NCU03076 (Multifunctional fusion protein) in Neurospora crassa

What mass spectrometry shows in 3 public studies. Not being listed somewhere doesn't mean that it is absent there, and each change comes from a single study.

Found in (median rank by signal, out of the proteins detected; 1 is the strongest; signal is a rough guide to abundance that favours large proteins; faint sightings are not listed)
* conidia | #290 of 3600 (1 study)
* mycelium | #320 of 3600 (1 study)
* cultured cells | #670 of 3200 (2 studies, 240 to 1100)